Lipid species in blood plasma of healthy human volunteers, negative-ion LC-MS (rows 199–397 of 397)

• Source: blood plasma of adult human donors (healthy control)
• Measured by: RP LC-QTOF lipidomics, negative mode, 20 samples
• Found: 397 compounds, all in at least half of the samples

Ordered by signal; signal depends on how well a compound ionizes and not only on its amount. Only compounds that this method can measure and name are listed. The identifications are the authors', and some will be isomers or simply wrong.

rank	name
199	PE 18:0_22:6
200	FA 22:6
201	PE O-20:1_18:2 or PE P-20:0_18:2
202	PC O-43:2
203	PC 20:4_20:4
204	PE O-16:1_22:5 or PE P-16:0_22:5
205	PE O-18:1_22:6 or PE P-18:0_22:6
206	PI 16:0_20:4
207	PS 18:1_21:2
208	PI 16:0_18:2
209	PI 18:0_22:5
210	FA 26:0
211	PC 37:6
212	FA 18:3
213	PC 16:0_16:1
214	PC 14:0_18:2
215	PC O-40:11
216	FA 17:0
217	PC O-40:8
218	LPI 18:0
219	PC 15:0_18:1
220	HexCer 18:1;O2/16:0
221	PE O-18:2_18:2 or PE P-18:1_18:2
222	PC 19:0_18:2
223	FA 20:1
224	PC O-37:8
225	PE 18:1_18:2
226	PC 18:1_18:4
227	PE O-16:1_18:2 or PE P-16:0_18:2
228	FA 28:7
229	SM 19:1_16:0
230	PC 16:0_14:0
231	PC O-32:1
232	PC O-38:8
233	PC 33:3
234	FA 20:5
235	PC O-18:1/20:4
236	PC 39:5
237	PC 20:3_20:4
238	PC 16:0_16:1;O3
239	PE O-16:1_20:4 or PE P-16:0_20:4
240	LPC 18:3
241	PC 16:0/20:4;O
242	PC O-35:4
243	PI 16:0_22:5
244	PC 15:0_20:3
245	FA 20:0
246	SM 18:1/19:0
247	PE O-18:0_20:4 or PE O-20:2_18:2
248	PC 17:0_20:4
249	PC 18:0/22:6
250	Cer 18:1;O2/18:0
251	PC O-16:1_20:4
252	PE 40:9
253	DG 16:0_20:4
254	PE O-38:5
255	PC 17:0_20:3
256	LPE 18:0
257	PE 16:0/18:1
258	PE O-16:1_22:6 or PE P-16:0_22:6
259	FA 24:1
260	LPE 22:6
261	DG 18:1_18:3
262	PE 18:0_20:3
263	Cer 18:0/18:0
264	PGJ2
265	LPC 16:1
266	FA 15:0
267	PE 16:0_18:2
268	PGB2
269	PE 16:0_22:5
270	TG 16:0_16:0_20:4
271	LPC 14:0
272	LPI 20:4
273	LPE 20:4
274	PE O-38:9
275	PI 16:0_20:3
276	PE 42:9
277	Cer 18:1/16:1
278	PS 20:0_20:4
279	FA 14:1
280	PC 35:3
281	PC 16:1/18:2
282	LPC 20:2
283	TG 16:0_18:1_18:3
284	FA 22:0
285	LPI 18:1
286	SM 37:1;O3
287	PS 36:1
288	PI 18:1_18:2
289	SM 18:2_18:1
290	LPC 17:0
291	TG 16:0_20:3_16:1
292	LPE O-18:1
293	FA 20:2
294	PE O-38:8
295	FA 17:1
296	PE P-16:0_20:5 or PE O-16:1_20:5
297	PC 14:0_22:6
298	Cer 18:1/20:1
299	FA 20:3
300	FA 22:1
301	FA 22:5
302	PC O-30:1
303	PC 39:2
304	LPE 16:0
305	LPC 20:1
306	LPE 18:2
307	LPE 18:1
308	PI 18:1_20:4
309	LPA 20:4
310	PC O-32:2
311	PC 16:1_22:6
312	SM 18:1_17:0
313	LPC 20:5
314	FA 23:0
315	PI 16:0_22:6
316	LPC 15:1
317	PC 16:0/8:1;8COOH
318	FA 36:0
319	PC 16:1_16:0;3O
320	FA 22:4
321	FA 19:1
322	LPC 22:4
323	PC O-33:6
324	DG 16:1_18:2
325	PC 41:5
326	SM 18:2_14:0
327	FAHFA 18:2_22:3
328	LPC O-16:0
329	DG 18:2_18:3
330	LPI 18:2
331	LPC O-18:1
332	PC 28:0
333	PC 15:0_22:5
334	SM 34:1;O3
335	PC O-37:10
336	LPC O-16:1
337	PI 32:0
338	LPI 20:3
339	PS 40:5
340	FA 19:0
341	LPE O-16:1
342	LPC 22:5
343	PC 42:8
344	PS 40:6
345	PC 16:1_14:0
346	PC 17:0_20:6
347	PC O-35:5
348	LPE O-18:2
349	LPC 15:0
350	PC 15:0_20:4
351	PI 16:0_16:1
352	9,10-DiHOME
353	SM 18:1_12:0
354	SM 34:0;O3
355	LPC 20:0
356	8,9-DiHETE
357	PC 14:0_20:4
358	5,15-DiHETE
359	FA 16:2
360	14,15-DiHETE
361	17,18-DiHETE
362	LTB4
363	PGE3
364	8,15-DiHETE
365	Cer 18:0;O2/16:0
366	6-trans-LTB4
367	Resolvin E1
368	POVPC
369	PA 36:4
370	PC 31:1
371	PC O-30:0
372	TG 15:0_18:1_18:2
373	SM 18:2/15:0
374	PS 38:3
375	LPE 20:3
376	9,10,13-TriHOME
377	9,12,13-TriHOME
378	FAHFA 18:1_18:0
379	PA 32:1
380	TG 16:0_18:0_20:4
381	LTD4
382	PC 16:0/20:4;O2
383	NAE 18:0
384	TG 16:0_19:1_20:4
385	PGPC
386	20-OH-LTB4
387	PC 42:10
388	5-HEPE
389	15-oxoETE
390	LPE 22:5
391	8(9)-EpETE
392	LTE4
393	20-COOH-LTB4
394	FA 16:3
395	PGD1
396	13(14)-EpDPE
397	16(17)-EpDPE